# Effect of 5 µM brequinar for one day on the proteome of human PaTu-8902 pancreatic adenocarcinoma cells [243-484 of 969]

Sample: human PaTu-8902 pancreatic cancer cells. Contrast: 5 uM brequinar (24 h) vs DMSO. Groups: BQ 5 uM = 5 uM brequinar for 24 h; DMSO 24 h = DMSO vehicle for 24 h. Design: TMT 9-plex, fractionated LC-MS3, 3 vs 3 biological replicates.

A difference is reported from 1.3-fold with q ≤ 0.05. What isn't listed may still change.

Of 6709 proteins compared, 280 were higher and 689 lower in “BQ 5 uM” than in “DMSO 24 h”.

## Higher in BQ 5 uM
Gene name	Fold	Consistent replicates	q
KIF22	1.4x	3/3	0.003
KYAT1	1.4x	3/3	0.0007
KNL1	1.4x	3/3	0.0008
CHAMP1	1.4x	3/3	0.004
ADCY6	1.4x	3/3	0.002
PNPLA6	1.4x	3/3	0.002
CDCA3	1.4x	3/3	0.001
POLG	1.4x	3/3	0.001
PDXDC1	1.4x	3/3	0.005
PAPSS1	1.4x	3/3	0.003
HOMER3	1.4x	3/3	0.0008
LZTS2	1.4x	3/3	0.003
IL10RB	1.4x	3/3	0.008
SIRT1	1.4x	3/3	0.001
TFAP2A	1.4x	3/3	0.001
TBC1D10B	1.4x	3/3	0.007
TGFBR1	1.4x	3/3	0.003
USP18	1.4x	3/3	0.003
QPCTL	1.4x	3/3	0.003
DGCR8	1.4x	3/3	0.002
ABHD6	1.4x	3/3	0.004
EPB41L5	1.4x	3/3	0.001
TIMELESS	1.4x	3/3	0.001
RGS19	1.4x	3/3	0.003
PHF1	1.4x	3/3	0.004
PACSIN3	1.4x	3/3	0.001
UGDH	1.4x	3/3	0.001
FAM241B	1.4x	3/3	0.002
INCENP	1.4x	3/3	0.002
PARP2	1.4x	3/3	0.002
NETO2	1.4x	3/3	0.003
TOR2A	1.4x	3/3	0.001
MON1B	1.4x	3/3	0.003
TTC33	1.4x	3/3	0.0008
BRCA1	1.4x	3/3	0.003
TK1	1.4x	3/3	0.006
PRC1	1.4x	3/3	0.0009
PCSK9	1.4x	3/3	0.003
DNMT3B	1.4x	3/3	0.003
PALM	1.4x	3/3	0.002
ABCC5	1.4x	3/3	0.001
SHCBP1	1.4x	3/3	0.001
SARAF	1.4x	3/3	0.002
ELF3	1.4x	3/3	0.004
TONSL	1.4x	3/3	0.002
PHYH	1.4x	3/3	0.002
HOXA3	1.4x	3/3	0.04
CBX4	1.4x	3/3	0.002
ZNF326	1.4x	3/3	0.01
PPP1R16A	1.4x	3/3	0.003
RETSAT	1.4x	3/3	0.003
MUC13	1.4x	3/3	0.002
COQ8A	1.4x	3/3	0.001
LUC7L	1.4x	3/3	0.001
YIPF1	1.4x	3/3	0.006
HDHD3	1.4x	3/3	0.004
MSLN	1.4x	3/3	0.001
AIM1L	1.4x	3/3	0.003
TMEM205	1.4x	3/3	0.006
SAMHD1	1.4x	3/3	0.002
DSC2	1.4x	3/3	0.005
GPATCH11	1.4x	3/3	0.005
FOXRED2	1.4x	3/3	0.001
AURKB	1.4x	3/3	0.003
ADD3	1.4x	3/3	0.002
APPL2	1.4x	3/3	0.003
SDHAF4	1.4x	3/3	0.01
HSPA2	1.4x	3/3	0.003
GBA2	1.4x	3/3	0.004
PLEKHM2	1.4x	3/3	0.004
TPX2	1.4x	3/3	0.01
CMAS	1.4x	3/3	0.002
P2RX4	1.4x	3/3	0.006
DTNB	1.4x	3/3	0.005
PUS3	1.4x	3/3	0.003
UHRF2	1.4x	3/3	0.007
SHKBP1	1.4x	3/3	0.005
LGALS9	1.4x	3/3	0.009
PTPRF	1.4x	3/3	0.002
POLB	1.4x	3/3	0.001
CLIC5	1.4x	3/3	0.005
RPRD1A	1.4x	3/3	0.003
CALM1	1.4x	3/3	0.02
KIAA1217	1.4x	3/3	0.002
LNPK	1.4x	3/3	0.004
CARD19	1.4x	3/3	0.002
CHAF1B	1.3x	3/3	0.003
LGMN	1.3x	3/3	0.007
TMPRSS4	1.3x	3/3	0.004
PDK3	1.3x	3/3	0.003
C5orf22	1.3x	3/3	0.008
FOSL2	1.3x	3/3	0.002
NT5DC2	1.3x	3/3	0.002
GMNN	1.3x	3/3	0.02
TRIM4	1.3x	3/3	0.002
EHHADH	1.3x	3/3	0.007
MYBL1	1.3x	3/3	0.004
CPNE7	1.3x	3/3	0.03
ALPP	1.3x	3/3	0.004
COG5	1.3x	3/3	0.004
TNKS1BP1	1.3x	3/3	0.01
CDH3	1.3x	3/3	0.005
GOLM2	1.3x	3/3	0.006
TMX4	1.3x	3/3	0.02
UQCRH	1.3x	3/3	0.05
CCM2	1.3x	3/3	0.004
FLOT1	1.3x	3/3	0.002
MASTL	1.3x	3/3	0.003
DTL	1.3x	3/3	0.004
EVPL	1.3x	3/3	0.004
ACOT2	1.3x	3/3	0.002
HLA-B	1.3x	3/3	0.006
KANK2	1.3x	3/3	0.01
ATPAF1	1.3x	3/3	0.02
SMPDL3B	1.3x	3/3	0.005
TACSTD2	1.3x	3/3	0.007
GNAI1	1.3x	3/3	0.004
LCK	1.3x	3/3	0.004
ABHD12	1.3x	3/3	0.005
TNFAIP2	1.3x	3/3	0.004
CAPRIN2	1.3x	3/3	0.01

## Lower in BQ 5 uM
Symbol	Fold	Consistent replicates	q
NCAPD2	1.7x	3/3	0.001
TOX4	1.7x	3/3	0.0001
DDX31	1.7x	3/3	9e-05
MYBBP1A	1.7x	3/3	0.0002
ZNF629	1.7x	3/3	0.0006
TUBB2A	1.7x	3/3	0.002
MTPN	1.7x	3/3	0.02
ZKSCAN2	1.7x	3/3	0.0003
DIS3L2	1.7x	3/3	0.004
MAP2K1	1.7x	3/3	0.01
NEPRO	1.7x	3/3	0.0006
DPYD	1.7x	3/3	0.002
RRP15	1.7x	3/3	0.0002
OLA1	1.7x	3/3	0.001
TNS4	1.7x	3/3	0.002
ORC1	1.7x	3/3	0.0006
AAGAB	1.7x	3/3	0.002
DDX54	1.7x	3/3	0.0003
TUBB	1.7x	3/3	0.001
ZNF770	1.7x	3/3	0.0006
RPL7	1.6x	3/3	0.003
ATF6	1.6x	3/3	0.0003
POLR1A	1.6x	3/3	0.0004
NAV3	1.6x	3/3	0.0009
SNU13	1.6x	3/3	0.01
MTMR6	1.6x	3/3	0.006
MMADHC	1.6x	3/3	0.0002
FNIP1	1.6x	3/3	0.002
ARHGAP18	1.6x	3/3	0.004
ATAD2	1.6x	3/3	0.0004
VAV2	1.6x	3/3	0.01
FAM20C	1.6x	3/3	0.0003
CTU1	1.6x	3/3	0.003
FAM111A	1.6x	3/3	0.0001
FOXO1	1.6x	3/3	0.0005
FPGS	1.6x	3/3	0.0002
POLR1B	1.6x	3/3	0.0002
DIMT1	1.6x	3/3	0.0002
RPL9	1.6x	3/3	0.02
RTEL1	1.6x	3/3	0.0002
FYTTD1	1.6x	3/3	0.0005
GSPT1	1.6x	3/3	0.02
BRIX1	1.6x	3/3	0.001
EIF4H	1.6x	3/3	0.03
MCL1	1.6x	3/3	0.0003
LGALS3	1.6x	3/3	0.02
CDC25B	1.6x	3/3	0.001
WDR74	1.6x	3/3	0.0003
ARHGDIA	1.6x	3/3	0.001
SLC19A1	1.6x	3/3	0.0006
MTR	1.6x	3/3	0.005
TBC1D17	1.6x	3/3	0.002
LRP5	1.6x	3/3	0.0008
HYPK	1.6x	3/3	0.02
HNRNPA1	1.6x	3/3	0.02
SRSF5	1.6x	3/3	0.002
RRS1	1.6x	3/3	0.0006
MTG2	1.6x	3/3	0.005
SF3B5	1.6x	3/3	0.03
THUMPD3	1.6x	3/3	0.005
ERRFI1	1.6x	3/3	0.001
GDI2	1.6x	3/3	0.006
POLR1H	1.6x	3/3	0.001
HECTD1	1.6x	3/3	0.004
CASC3	1.6x	3/3	0.004
ATIC	1.6x	3/3	0.004
C18orf21	1.6x	3/3	0.001
RPGR	1.6x	3/3	0.002
TBCA	1.6x	3/3	0.02
RPL23A	1.6x	3/3	0.005
NOM1	1.6x	3/3	0.0008
ATOX1	1.6x	3/3	0.002
SEMA3A	1.6x	3/3	0.0003
SARS1	1.6x	3/3	0.008
PIGW	1.6x	3/3	0.001
ETF1	1.6x	3/3	0.01
PXN	1.6x	3/3	0.007
PHPT1	1.6x	3/3	0.01
ELP4	1.6x	3/3	0.01
GDI1	1.6x	3/3	0.002
NIP7	1.6x	3/3	0.009
NSMAF	1.6x	3/3	0.007
CAPRIN1	1.6x	3/3	0.01
RPL28	1.6x	3/3	0.01
PMM2	1.6x	3/3	0.004
PFN1	1.6x	3/3	0.009
RBM19	1.6x	3/3	0.0006
PTK2B	1.6x	3/3	0.02
SERPINE1	1.6x	3/3	0.0007
HARS1	1.6x	3/3	0.01
NUTF2	1.6x	3/3	0.005
NFKBIL1	1.6x	3/3	0.001
ATG3	1.6x	3/3	0.003
TGM2	1.5x	3/3	0.005
E2F3	1.5x	3/3	0.0007
RPF2	1.5x	3/3	0.001
MYO10	1.5x	3/3	0.02
USP47	1.5x	3/3	0.01
IRAK4	1.5x	3/3	0.004
ATG4B	1.5x	3/3	0.008
NEDD4L	1.5x	3/3	0.004
SCRN1	1.5x	3/3	0.007
METTL2A	1.5x	3/3	0.007
LIAT1	1.5x	3/3	0.007
TNS3	1.5x	3/3	0.005
PYROXD1	1.5x	3/3	0.003
CAPN2	1.5x	3/3	0.007
LCORL	1.5x	3/3	0.0009
CHMP4C	1.5x	3/3	0.003
RPL3	1.5x	3/3	0.005
NOP9	1.5x	3/3	0.0009
VCL	1.5x	3/3	0.007
NAP1L4	1.5x	3/3	0.02
ECD	1.5x	3/3	0.006
GNB1L	1.5x	3/3	0.01
TARS1	1.5x	3/3	0.01
H2AC21	1.5x	3/3	0.007
PPAN	1.5x	3/3	0.001
THADA	1.5x	3/3	0.01
FTSJ1	1.5x	3/3	0.005
IMP4	1.5x	3/3	0.0003